PIK3R4 (Phosphoinositide-3-kinase regulatory subunit 4) in Chlorocebus sabaeus

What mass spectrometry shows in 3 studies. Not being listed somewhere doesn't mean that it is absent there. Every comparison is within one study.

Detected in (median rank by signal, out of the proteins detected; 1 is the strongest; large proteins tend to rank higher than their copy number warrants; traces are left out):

- Vero E6 cells (Chlorocebus sabaeus with Severe acute respiratory syndrome coronavirus 2); no. 2400 of 5200 (2 studies, 960 to 3900)
- COS-7 cells; no. 3100 of 7900 (1 study)
- Vero E6 cells; no. 2700 of 5100 (2 studies, 1400 to 4000)